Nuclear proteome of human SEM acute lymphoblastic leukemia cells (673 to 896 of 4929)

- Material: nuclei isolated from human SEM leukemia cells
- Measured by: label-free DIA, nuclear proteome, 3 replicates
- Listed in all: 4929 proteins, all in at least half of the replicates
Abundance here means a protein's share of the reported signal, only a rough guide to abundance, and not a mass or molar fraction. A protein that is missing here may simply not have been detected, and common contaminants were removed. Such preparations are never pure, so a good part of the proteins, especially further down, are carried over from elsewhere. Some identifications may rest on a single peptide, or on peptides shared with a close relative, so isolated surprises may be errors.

rank	gene_name	accession	protein_name	amount (%)	detected_in	known_location
673	RAB10	P61026	Ras-related protein Rab-10	0.022	3/3	cytoplasmic vesicle membrane and Golgi
674	SEC22B	O75396	Vesicle-trafficking protein SEC22b	0.022	3/3	endoplasmic reticulum and Golgi
675	BZW1	Q7L1Q6	eIF5-mimic protein 2	0.022	3/3	
676	RPS3	P23396	Small ribosomal subunit protein uS3	0.022	3/3	cytoplasm and nucleus
677	TRIM25	Q14258	E3 ubiquitin/ISG15 ligase TRIM25	0.022	3/3	cytoplasm and stress granule
678	AP2A1	O95782	AP-2 complex subunit alpha-1	0.022	3/3	cell membrane and membrane
679	SUZ12	Q15022	Polycomb protein SUZ12	0.022	3/3	nucleus
680	SAP130	Q9H0E3	Histone deacetylase complex subunit SAP130	0.022	3/3	nucleus
681	HSD17B10	Q99714	3-hydroxyacyl-CoA dehydrogenase type-2	0.022	3/3	mitochondrion
682	SEC61A1	P61619	Protein transport protein Sec61 subunit alpha isoform 1	0.022	3/3	endoplasmic reticulum
683	RBM5	P52756	RNA-binding protein 5	0.022	3/3	nucleus
684	SRSF11	Q05519	Serine/arginine-rich splicing factor 11	0.022	3/3	nucleus
685	MORF4L1	Q9UBU8	Mortality factor 4-like protein 1	0.022	3/3	nucleus
686	HMGA2	P52926	High mobility group protein HMGI-C	0.022	3/3	nucleus
687	CAPZA1	P52907	F-actin-capping protein subunit alpha-1	0.022	3/3	cytoplasm and cytoskeleton
688	ARCN1	P48444	Coatomer subunit delta	0.022	3/3	cytoplasm and Golgi
689	NCAPH	Q15003	Condensin complex subunit 2	0.022	3/3	nucleus and cytoplasm
690	NCAPG	Q9BPX3	Condensin complex subunit 3	0.021	3/3	nucleus and cytoplasm
691	CHAMP1	Q96JM3	Chromosome alignment-maintaining phosphoprotein 1	0.021	3/3	nucleus and chromosome
692	NELFB	Q8WX92	Negative elongation factor B	0.021	3/3	nucleus
693	SEPTIN11	Q9NVA2	Septin-11	0.021	3/3	cytoplasm and cytoskeleton
694	PNKP	Q96T60	Bifunctional polynucleotide phosphatase/kinase	0.021	3/3	nucleus and chromosome
695	WIPF1	O43516	WAS/WASL-interacting protein family member 1	0.021	3/3	cytoplasmic vesicle and cytoplasm
696	UBE2M	P61081	NEDD8-conjugating enzyme Ubc12	0.021	3/3	
697	EMC2	Q15006	ER membrane protein complex subunit 2	0.021	3/3	endoplasmic reticulum
698	XAB2	Q9HCS7	Pre-mRNA-splicing factor SYF1	0.021	3/3	nucleus
699	EIF3F	O00303	Eukaryotic translation initiation factor 3 subunit F	0.021	3/3	cytoplasm
700	CCAR2	Q8N163	Cell cycle and apoptosis regulator protein 2	0.021	3/3	nucleus and cytoplasm
701	RAD51AP1	Q96B01	RAD51-associated protein 1	0.021	3/3	chromosome and nucleus
702	UBASH3B	Q8TF42	Ubiquitin-associated and SH3 domain-containing protein B	0.021	3/3	cytoplasm and nucleus
703	CSRP1	P21291	Cysteine and glycine-rich protein 1	0.021	3/3	nucleus
704	KIF4A	O95239	Chromosome-associated kinesin KIF4A	0.021	3/3	nucleus and cytoplasm
705	ATP5MG	O75964	ATP synthase F(0) complex subunit g, mitochondrial	0.021	3/3	mitochondrion
706	PBX2	P40425	Pre-B-cell leukemia transcription factor 2	0.021	3/3	nucleus
707	EIF3E	P60228	Eukaryotic translation initiation factor 3 subunit E	0.02	3/3	cytoplasm and nucleus
708	NSUN5	Q96P11	28S rRNA (cytosine-C(5))-methyltransferase	0.02	3/3	nucleus and nucleolus
709	MOGS	Q13724	Mannosyl-oligosaccharide glucosidase	0.02	3/3	endoplasmic reticulum
710	WAPL	Q7Z5K2	Wings apart-like protein homolog	0.02	3/3	nucleus and chromosome
711	TBC1D10A	Q9BXI6	TBC1 domain family member 10A	0.02	3/3	cell projection and microvillus
712	NDUFS4	O43181	NADH dehydrogenase [ubiquinone] iron-sulfur protein 4, mitochondrial	0.02	3/3	mitochondrion
713	C15orf40	Q8WUR7	UPF0235 protein C15orf40	0.02	3/3	
714	EVL	Q9UI08	Ena/VASP-like protein	0.02	3/3	cytoplasm and cytoskeleton
715	ACLY	P53396	ATP-citrate synthase	0.02	3/3	cytoplasm and cytosol
716	PLGRKT	Q9HBL7	Plasminogen receptor (KT)	0.02	3/3	cell membrane
717	KIF2A	O00139	Kinesin-like protein KIF2A	0.02	3/3	cytoplasm and cytoskeleton
718	BTF3	P20290	Transcription factor BTF3	0.02	3/3	cytoplasm and nucleus
719	TRIR	Q9BQ61	Telomerase RNA component interacting RNase	0.02	3/3	
720	IGF2BP3	O00425	Insulin-like growth factor 2 mRNA-binding protein 3	0.02	3/3	nucleus and cytoplasm
721	POGZ	Q7Z3K3	Pogo transposable element with ZNF domain	0.02	3/3	nucleus and chromosome
722	DDRGK1	Q96HY6	DDRGK domain-containing protein 1	0.02	3/3	endoplasmic reticulum
723	YWHAQ	P27348	14-3-3 protein theta	0.02	3/3	cytoplasm
724	LMTK3	Q96Q04	Serine/threonine-protein kinase LMTK3	0.02	3/3	membrane and cell projection
725	EIF4H	Q15056	Eukaryotic translation initiation factor 4H	0.02	3/3	cytoplasm and perinuclear region
726	PPP1R10	Q96QC0	Serine/threonine-protein phosphatase 1 regulatory subunit 10	0.02	3/3	nucleus and chromosome
727	UFL1	O94874	E3 UFM1-protein ligase 1	0.02	3/3	endoplasmic reticulum and cytoplasm
728	DOCK2	Q92608	Dedicator of cytokinesis protein 2	0.02	3/3	endomembrane system and cytoplasm
729	PCLAF	Q15004	PCNA-associated factor	0.02	3/3	nucleus and cytoplasm
730	THOC2	Q8NI27	THO complex subunit 2	0.02	3/3	nucleus and cytoplasm
731	TOP2B	Q02880	DNA topoisomerase 2-beta	0.02	3/3	nucleus and nucleolus
732	CAPRIN1	Q14444	Caprin-1	0.02	3/3	cytoplasm and cytoplasmic ribonucleoprotein granule
733	RNF20	Q5VTR2	E3 ubiquitin-protein ligase BRE1A	0.02	3/3	nucleus
734	EIF5	P55010	Eukaryotic translation initiation factor 5	0.02	3/3	cytoplasm
735	IRF2	P14316	Interferon regulatory factor 2	0.02	3/3	nucleus
736	RFX5	P48382	DNA-binding protein RFX5	0.02	3/3	nucleus
737	SAFB2	Q14151	Scaffold attachment factor B2	0.02	3/3	cytoplasm and nucleus
738	PKNOX1	P55347	Homeobox protein PKNOX1	0.02	3/3	nucleus
739	H1-10	Q92522	Histone H1.10	0.02	3/3	nucleus and chromosome
740	ASH2L	Q9UBL3	Set1/Ash2 histone methyltransferase complex subunit ASH2	0.02	3/3	nucleus
741	CUL5	Q93034	Cullin-5	0.02	3/3	nucleus
742	MAD2L1	Q13257	Mitotic spindle assembly checkpoint protein MAD2A	0.02	3/3	nucleus and chromosome
743	GRSF1	Q12849	G-rich sequence factor 1	0.019	3/3	mitochondrion and cytoplasm
744	SRRM1	Q8IYB3	Serine/arginine repetitive matrix protein 1	0.019	3/3	nucleus
745	YME1L1	Q96TA2	ATP-dependent zinc metalloprotease YME1L1	0.019	3/3	mitochondrion
746	DOCK8	Q8NF50	Dedicator of cytokinesis protein 8	0.019	3/3	cytoplasm and cell membrane
747	NAP1L1	P55209	Nucleosome assembly protein 1-like 1	0.019	3/3	nucleus and melanosome
748	TIMM50	Q3ZCQ8	Mitochondrial import inner membrane translocase subunit TIM50	0.019	3/3	mitochondrion and nucleus
749	ZC3H11A	O75152	Zinc finger CCCH domain-containing protein 11A	0.019	3/3	nucleus
750	SEC24C	P53992	Protein transport protein Sec24C	0.019	3/3	cytoplasmic vesicle and copii-coated vesicle membrane
751	MRPL54	Q6P161	Large ribosomal subunit protein mL54	0.019	3/3	mitochondrion
752	POLR2A	P24928	DNA-directed RNA polymerase II subunit RPB1	0.019	3/3	nucleus and cytoplasm
753	STAG1	Q8WVM7	Cohesin subunit SA-1	0.019	3/3	nucleus and chromosome
754	RSF1	Q96T23	Remodeling and spacing factor 1	0.019	3/3	nucleus
755	PABPC4	Q13310	Polyadenylate-binding protein 4	0.019	3/3	cytoplasm
756	SLIRP	Q9GZT3	SRA stem-loop-interacting RNA-binding protein, mitochondrial	0.019	3/3	mitochondrion and nucleus
757	PPP2R5C	Q13362	Serine/threonine-protein phosphatase 2A 56 kDa regulatory subunit gamma isoform	0.019	3/3	nucleus and chromosome
758	ACAD9	Q9H845	Complex I assembly factor ACAD9, mitochondrial	0.019	3/3	mitochondrion
759	YEATS4	O95619	YEATS domain-containing protein 4	0.019	3/3	nucleus
760	GTF3C1	Q12789	General transcription factor 3C polypeptide 1	0.019	3/3	nucleus
761	NUP155	O75694	Nuclear pore complex protein Nup155	0.019	3/3	nucleus and nuclear pore complex
762	TMX4	Q9H1E5	Thioredoxin-related transmembrane protein 4	0.019	3/3	nucleus and endoplasmic reticulum
763	USP48	Q86UV5	Ubiquitin carboxyl-terminal hydrolase 48	0.019	3/3	cytoplasm and nucleus
764	SSR3	Q9UNL2	Translocon-associated protein subunit gamma	0.019	3/3	endoplasmic reticulum
765	PPIH	O43447	Peptidyl-prolyl cis-trans isomerase H	0.019	3/3	nucleus and cytoplasm
766	ZC3HAV1	Q7Z2W4	Zinc finger CCCH-type antiviral protein 1	0.019	3/3	cytoplasm and nucleus
767	CHAF1B	Q13112	Chromatin assembly factor 1 subunit B	0.019	3/3	nucleus and cytoplasm
768	BRD2	P25440	Bromodomain-containing protein 2	0.019	3/3	nucleus and chromosome
769	FLNB	O75369	Filamin-B	0.019	3/3	cytoplasm and cell cortex
770	NECAP2	Q9NVZ3	Adaptin ear-binding coat-associated protein 2	0.019	3/3	cytoplasmic vesicle and clathrin-coated vesicle membrane
771	GRK2	P25098	Beta-adrenergic receptor kinase 1	0.019	3/3	cytoplasm and cell membrane
772	WDR82	Q6UXN9	WD repeat-containing protein 82	0.019	3/3	nucleus and chromosome
773	CORO1C	Q9ULV4	Coronin-1C	0.019	3/3	cell membrane and cell projection
774	CWC27	Q6UX04	Spliceosome-associated protein CWC27 homolog	0.019	3/3	nucleus
775	DCTN2	Q13561	Dynactin subunit 2	0.019	3/3	cytoplasm and cytoskeleton
776	RRBP1	Q9P2E9	Ribosome-binding protein 1	0.019	3/3	endoplasmic reticulum
777	TMED10	P49755	Transmembrane emp24 domain-containing protein 10	0.019	3/3	endoplasmic reticulum and Golgi
778	BASP1	P80723	Brain acid soluble protein 1	0.019	3/3	cell membrane and cell projection
779	RBBP5	Q15291	Retinoblastoma-binding protein 5	0.019	3/3	nucleus
780	DHCR24	Q15392	Delta(24)-sterol reductase	0.019	3/3	endoplasmic reticulum and Golgi
781	ZCCHC8	Q6NZY4	Zinc finger CCHC domain-containing protein 8	0.018	3/3	nucleus and nucleoplasm
782	ARFGAP2	Q8N6H7	ADP-ribosylation factor GTPase-activating protein 2	0.018	3/3	cytoplasm and Golgi
783	METAP1	P53582	Methionine aminopeptidase 1	0.018	3/3	cytoplasm
784	TXLNA	P40222	Alpha-taxilin	0.018	3/3	
785	TUBB4B	P68371	Tubulin beta-4B chain	0.018	2/3	cytoplasm and cytoskeleton
786	KDM2A	Q9Y2K7	Lysine-specific demethylase 2A	0.018	3/3	nucleus and nucleoplasm
787	BRMS1	Q9HCU9	Breast cancer metastasis-suppressor 1	0.018	3/3	nucleus and cytoplasm
788	YTHDF3	Q7Z739	YTH domain-containing family protein 3	0.018	3/3	cytoplasm and cytosol
789	MRGBP	Q9NV56	MRG/MORF4L-binding protein	0.018	3/3	nucleus
790	CISD1	Q9NZ45	CDGSH iron-sulfur domain-containing protein 1	0.018	3/3	mitochondrion
791	SLC25A24	Q6NUK1	Mitochondrial adenyl nucleotide antiporter SLC25A24	0.018	3/3	mitochondrion
792	COPG1	Q9Y678	Coatomer subunit gamma-1	0.018	3/3	cytoplasm and Golgi
793	EZH2	Q15910	Histone-lysine N-methyltransferase EZH2	0.018	3/3	nucleus
794	TOP2A	P11388	DNA topoisomerase 2-alpha	0.018	3/3	cytoplasm and nucleus
795	SRP54	P61011	Signal recognition particle subunit SRP54	0.018	3/3	nucleus and cytoplasm
796	WDR33	Q9C0J8	pre-mRNA 3' end processing protein WDR33	0.018	3/3	nucleus
797	HADHA	P40939	Trifunctional enzyme subunit alpha, mitochondrial	0.018	3/3	mitochondrion
798	NDUFA12	Q9UI09	NADH dehydrogenase [ubiquinone] 1 alpha subcomplex subunit 12	0.018	3/3	mitochondrion
799	BCL7C	Q8WUZ0	B-cell CLL/lymphoma 7 protein family member C	0.018	3/3	
800	CCDC47	Q96A33	PAT complex subunit CCDC47	0.018	3/3	endoplasmic reticulum and rough endoplasmic reticulum membrane
801	EPB41L2	O43491	Band 4.1-like protein 2	0.018	3/3	cytoplasm and cytoskeleton
802	PAF1	Q8N7H5	RNA polymerase II-associated factor 1 homolog	0.018	3/3	nucleus
803	CHAF1A	Q13111	Chromatin assembly factor 1 subunit A	0.018	3/3	nucleus
804	RPS5	P46782	Small ribosomal subunit protein uS7	0.018	3/3	cytoplasm and nucleus
805	NFYC	Q13952	Nuclear transcription factor Y subunit gamma	0.018	3/3	nucleus
806	GOLIM4	O00461	Golgi integral membrane protein 4	0.018	3/3	Golgi and endosome membrane
807	TTF2	Q9UNY4	Transcription termination factor 2	0.018	3/3	cytoplasm and nucleus
808	WDR74	Q6RFH5	WD repeat-containing protein 74	0.018	3/3	nucleus and nucleolus
809	MYH9	P35579	Myosin-9	0.018	3/3	cytoplasm and cytoskeleton
810	LEMD3	Q9Y2U8	Inner nuclear membrane protein Man1	0.018	3/3	nucleus
811	NELFCD	Q8IXH7	Negative elongation factor C/D	0.018	3/3	nucleus
812	LSM2	Q9Y333	U6 snRNA-associated Sm-like protein LSm2	0.018	3/3	nucleus
813	SFXN1	Q9H9B4	Sideroflexin-1	0.018	3/3	mitochondrion
814	ATXN2L	Q8WWM7	Ataxin-2-like protein	0.018	3/3	membrane and cytoplasm
815	ZNF516	Q92618	Zinc finger protein 516	0.018	3/3	nucleus
816	POLE3	Q9NRF9	DNA polymerase epsilon subunit 3	0.018	3/3	nucleus
817	RAB22A	Q9UL26	Ras-related protein Rab-22A	0.017	3/3	endosome membrane and cell membrane
818	PCNP	Q8WW12	PEST proteolytic signal-containing nuclear protein	0.017	3/3	nucleus
819	PYCR1	P32322	Pyrroline-5-carboxylate reductase 1, mitochondrial	0.017	3/3	mitochondrion
820	EIF3M	Q7L2H7	Eukaryotic translation initiation factor 3 subunit M	0.017	3/3	cytoplasm
821	RRM1	P23921	Ribonucleoside-diphosphate reductase large subunit	0.017	3/3	cytoplasm
822	RTF1	Q92541	RNA polymerase-associated protein RTF1 homolog	0.017	3/3	nucleus and nucleoplasm
823	RBM17	Q96I25	Splicing factor 45	0.017	3/3	nucleus
824	DDX3X	O00571	ATP-dependent RNA helicase DDX3X	0.017	3/3	cell membrane and nucleus
825	ERG	P11308	Transcriptional regulator ERG	0.017	3/3	nucleus and cytoplasm
826	GMPS	P49915	GMP synthase [glutamine-hydrolyzing]	0.017	3/3	cytoplasm and cytosol
827	RPRD1A	Q96P16	Regulation of nuclear pre-mRNA domain-containing protein 1A	0.017	3/3	nucleus
828	ARPC5L	Q9BPX5	Actin-related protein 2/3 complex subunit 5-like protein	0.017	3/3	cytoplasm and cytoskeleton
829	INTS1	Q8N201	Integrator complex subunit 1	0.017	3/3	nucleus
830	MAZ	P56270	Myc-associated zinc finger protein	0.017	3/3	nucleus
831	CACYBP	Q9HB71	Calcyclin-binding protein	0.017	3/3	nucleus and cytoplasm
832	EED	O75530	Polycomb protein EED	0.017	3/3	nucleus and chromosome
833	ATP5PO	P48047	ATP synthase peripheral stalk subunit OSCP, mitochondrial	0.017	3/3	mitochondrion
834	TMED2	Q15363	Transmembrane emp24 domain-containing protein 2	0.017	3/3	cytoplasmic vesicle membrane and cytoplasmic vesicle
835	PDCD6	O75340	Programmed cell death protein 6	0.017	3/3	endoplasmic reticulum and cytoplasmic vesicle
836	MRRF	Q96E11	Ribosome-recycling factor, mitochondrial	0.017	3/3	mitochondrion
837	HP1BP3	Q5SSJ5	Heterochromatin protein 1-binding protein 3	0.017	3/3	nucleus and chromosome
838	SMPD4	Q9NXE4	Sphingomyelin phosphodiesterase 4	0.017	3/3	endoplasmic reticulum and Golgi
839	MTX2	O75431	Metaxin-2	0.017	3/3	mitochondrion
840	DNAJB11	Q9UBS4	DnaJ homolog subfamily B member 11	0.017	3/3	endoplasmic reticulum
841	UPF3B	Q9BZI7	Regulator of nonsense transcripts 3B	0.017	3/3	nucleus and cytoplasm
842	MRE11	P49959	Double-strand break repair protein MRE11	0.017	3/3	nucleus and chromosome
843	ARHGEF1	Q92888	Rho guanine nucleotide exchange factor 1	0.017	3/3	cytoplasm and membrane
844	LEF1	Q9UJU2	Lymphoid enhancer-binding factor 1	0.017	3/3	nucleus
845	WASF2	Q9Y6W5	Actin-binding protein WASF2	0.017	3/3	cytoplasm and cytoskeleton
846	RAB7A	P51149	Ras-related protein Rab-7a	0.017	3/3	cytoplasmic vesicle and phagosome membrane
847	MED15	Q96RN5	Mediator of RNA polymerase II transcription subunit 15	0.017	3/3	cytoplasm and nucleus
848	IRF4	Q15306	Interferon regulatory factor 4	0.017	3/3	nucleus and cytoplasm
849	HSPA14	Q0VDF9	Heat shock 70 kDa protein 14	0.017	3/3	cytoplasm and cytosol
850	EIF3G	O75821	Eukaryotic translation initiation factor 3 subunit G	0.017	3/3	cytoplasm and nucleus
851	DYNC1I2	Q13409	Cytoplasmic dynein 1 intermediate chain 2	0.017	3/3	cytoplasm and cytoskeleton
852	C1QBP	Q07021	Complement component 1 Q subcomponent-binding protein, mitochondrial	0.017	3/3	mitochondrion and nucleus
853	CORO1B	Q9BR76	Coronin-1B	0.017	3/3	cytoplasm and cytoskeleton
854	SEC11A	P67812	Signal peptidase complex catalytic subunit SEC11A	0.017	3/3	endoplasmic reticulum
855	EXOSC2	Q13868	Exosome complex component RRP4	0.017	3/3	cytoplasm and nucleus
856	MCU	Q8NE86	Calcium uniporter protein, mitochondrial	0.016	3/3	mitochondrion
857	EIF4E	P06730	Eukaryotic translation initiation factor 4E	0.016	3/3	cytoplasm and p-body
858	HSP90B1	P14625	Endoplasmin	0.016	3/3	endoplasmic reticulum and sarcoplasmic reticulum lumen
859	KIN	O60870	DNA/RNA-binding protein KIN17	0.016	3/3	nucleus and cytoplasm
860	SSU72	Q9NP77	RNA polymerase II subunit A C-terminal domain phosphatase SSU72	0.016	3/3	nucleus and cytoplasm
861	RPL27A	P46776	Large ribosomal subunit protein uL15	0.016	3/3	cytoplasm
862	CMTR1	Q8N1G2	Cap-specific mRNA (nucleoside-2'-O-)-methyltransferase 1	0.016	3/3	nucleus
863	SNRPC	P09234	U1 small nuclear ribonucleoprotein C	0.016	3/3	nucleus
864	AGK	Q53H12	Acylglycerol kinase, mitochondrial	0.016	3/3	mitochondrion
865	AQR	O60306	RNA helicase aquarius	0.016	3/3	nucleus and nucleoplasm
866	OXA1L	Q15070	Mitochondrial inner membrane protein OXA1L	0.016	3/3	mitochondrion
867	CANX	P27824	Calnexin	0.016	3/3	endoplasmic reticulum and mitochondrion
868	LIG3	P49916	DNA ligase 3	0.016	3/3	mitochondrion and nucleus
869	NRM	Q8IXM6	Nurim	0.016	3/3	nucleus
870	BICRA	Q9NZM4	BRD4-interacting chromatin-remodeling complex-associated protein	0.016	3/3	nucleus
871	DLST	P36957	Dihydrolipoyllysine-residue succinyltransferase component of 2-oxoglutarate dehydrogenase complex, mitochondrial	0.016	3/3	mitochondrion and nucleus
872	NDUFA6	P56556	NADH dehydrogenase [ubiquinone] 1 alpha subcomplex subunit 6	0.016	3/3	mitochondrion
873	AP2M1	Q96CW1	AP-2 complex subunit mu	0.016	3/3	cell membrane and membrane
874	SUPV3L1	Q8IYB8	ATP-dependent RNA helicase SUPV3L1, mitochondrial	0.016	3/3	nucleus and mitochondrion
875	MBD2	Q9UBB5	Methyl-CpG-binding domain protein 2	0.016	3/3	nucleus and chromosome
876	VAPB	O95292	Vesicle-associated membrane protein-associated protein B/C	0.016	3/3	endoplasmic reticulum
877	SUPT5H	O00267	Transcription elongation factor SPT5	0.016	3/3	nucleus
878	CLPX	O76031	ATP-dependent clpX-like chaperone, mitochondrial	0.016	3/3	mitochondrion
879	G3BP2	Q9UN86	Ras GTPase-activating protein-binding protein 2	0.016	3/3	cytoplasm and stress granule
880	FHL1	Q13642	Four and a half LIM domains protein 1	0.016	3/3	cytoplasm and nucleus
881	NDUFAF3	Q9BU61	NADH dehydrogenase [ubiquinone] 1 alpha subcomplex assembly factor 3	0.016	3/3	nucleus and mitochondrion
882	SPIN1	Q9Y657	Spindlin-1	0.016	3/3	nucleus and nucleolus
883	TP53BP1	Q12888	TP53-binding protein 1	0.016	3/3	nucleus and chromosome
884	TOX4	O94842	TOX high mobility group box family member 4	0.016	3/3	nucleus and chromosome
885	TMEM43	Q9BTV4	Transmembrane protein 43	0.016	3/3	endoplasmic reticulum and nucleus
886	CYFIP1	Q7L576	Cytoplasmic FMR1-interacting protein 1	0.016	3/3	cytoplasm and perinuclear region
887	RB1	P06400	Retinoblastoma-associated protein	0.016	3/3	nucleus and cytoplasm
888	CDKN2AIP	Q9NXV6	CDKN2A-interacting protein	0.016	3/3	nucleus and nucleoplasm
889	FRG1	Q14331	Protein FRG1	0.016	3/3	nucleus and cajal body
890	ATP13A1	Q9HD20	Endoplasmic reticulum transmembrane helix translocase	0.016	3/3	endoplasmic reticulum
891	HSD17B11	Q8NBQ5	Estradiol 17-beta-dehydrogenase 11	0.016	3/3	endoplasmic reticulum and lipid droplet
892	CRIPT	Q9P021	Cysteine-rich PDZ-binding protein	0.016	3/3	cytoplasm and synapse
893	FKBP15	Q5T1M5	FK506-binding protein 15	0.016	3/3	cytoplasm and cell projection
894	CKAP4	Q07065	Cytoskeleton-associated protein 4	0.016	3/3	endoplasmic reticulum and cell membrane
895	HEATR1	Q9H583	HEAT repeat-containing protein 1	0.016	3/3	nucleus and nucleolus
896	MRPL9	Q9BYD2	Large ribosomal subunit protein bL9m	0.016	3/3	mitochondrion